**Staphylococcus aureus SAOUHSC_02010 – Uncharacterized protein**

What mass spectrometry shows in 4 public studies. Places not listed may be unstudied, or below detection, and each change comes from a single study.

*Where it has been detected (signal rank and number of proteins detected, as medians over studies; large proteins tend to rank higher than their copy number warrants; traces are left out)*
cultured cells — no. 910 of 1600 (2 studies, 810 to 1000)

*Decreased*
monensin-resistant mutant 3 vs susceptible parent strain — Staphylococcus aureus USA300 JE2 strains grown in Mueller-Hinton broth — 1.3-fold (n=2)
monensin-resistant mutant 4 vs susceptible parent strain — Staphylococcus aureus USA300 JE2 strains grown in Mueller-Hinton broth — 1.4-fold (n=2)
3.13 µM I16 vs DMSO, stationary phase — Staphylococcus aureus NCTC 8325 cultures in stationary growth phase — 1.6-fold (n=3)